## Mus musculus Nanog, Homeobox protein NANOG

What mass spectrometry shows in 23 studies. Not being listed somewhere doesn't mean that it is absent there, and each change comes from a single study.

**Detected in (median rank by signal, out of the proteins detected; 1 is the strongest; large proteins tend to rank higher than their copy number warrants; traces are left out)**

CGR8 cells	#2000 of 6000 (1 study)
embryonic stem cells	#2400 of 5000 (11 studies, middle half 2100 to 2900)

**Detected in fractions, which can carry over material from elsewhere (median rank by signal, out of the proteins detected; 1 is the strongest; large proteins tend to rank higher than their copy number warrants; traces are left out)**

pluripotent stem cells, chromatin	#1000 of 5600 (1 study)
embryonic stem cells, chromatin	#1100 of 6100 (2 studies, 1000 to 1200)
embryonic stem cells, nuclear extract	#1100 of 3800 (1 study)

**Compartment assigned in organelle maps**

nuclear chromatin	E14TG2a cells
chromatin	E14TG2a cells

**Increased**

2i + LIF medium vs serum + LIF medium — chromatin purified by SPACE from 46C mouse embryonic stem cells — 3.5x (n=2)

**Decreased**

serum/LIF steady state vs 2iL ground state — mouse E14Tg2a embryonic stem cells — quantified only in 2iL ground state (n=3)
epiblast-like stem cells (72 h) vs 2iL ground state — mouse E14Tg2a embryonic stem cells — quantified only in 2iL ground state (n=3)
2iL to serum/LIF for 1 day vs 2iL — mouse E14Tg2a embryonic stem cells — quantified only in 2iL ground state (n=3)
2iL to serum/LIF for 3 days vs 2iL — mouse E14Tg2a embryonic stem cells — quantified only in 2iL ground state (n=3); this study has 2 more such comparisons
epiblast-like cells (48 h differentiation) vs naive embryonic stem cells, both wild type — epiblast-like cells differentiated for 48 h from mouse J1 embryonic stem cells vs naive mouse J1 embryonic stem cells cultured in 2i/LIF — 2.5x (n=3)

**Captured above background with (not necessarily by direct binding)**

anti-ESRRB IP vs control antibody IP, asynchronous cells — control-antibody and anti-ESRRB chromatin immunoprecipitates from crosslinked mouse E14 embryonic stem cells — quantified only in Asyn ESRRB IP (n=3)
SPIC-GFP pull-down vs wild-type control pull-down, 2i inhibitors and LIF for 3 days — anti-GFP pull-downs from nuclear extracts of mouse E14 embryonic stem cells — 6x (n=3)
biotin-labelled p300 proximity pull-down vs no-biotin control — streptavidin pull-downs from mouse embryonic stem cells expressing a p300 proximity-labelling fusion — 190x (n=6)
mTurbo-RBM7 (10 min biotin) vs untagged cells (10 min biotin) — streptavidin pull-downs from mouse embryonic stem cells — quantified only in RBM7 10 min (n=3)
biotin-labelled p300 proximity pull-down vs no-biotin control — streptavidin pull-downs from mouse gastruloids expressing a p300 proximity-labelling fusion — 13x (n=3)

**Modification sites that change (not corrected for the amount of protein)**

S40 phosphorylation (Q80Z64-2): 24 h of epiblast-like cell induction vs untreated — mouse embryonic stem cells (E14TG2a) differentiated towards epiblast-like cells — 4.5x lower (n=4)
S40 phosphorylation (Q80Z64-2): 72 h of epiblast-like cell induction vs untreated — mouse embryonic stem cells (E14TG2a) differentiated towards epiblast-like cells — 6.4x lower (n=4)
S53 phosphorylation (Q80Z64-2): 72 h of epiblast-like cell induction vs untreated — mouse embryonic stem cells (E14TG2a) differentiated towards epiblast-like cells — 3.2x lower (n=4)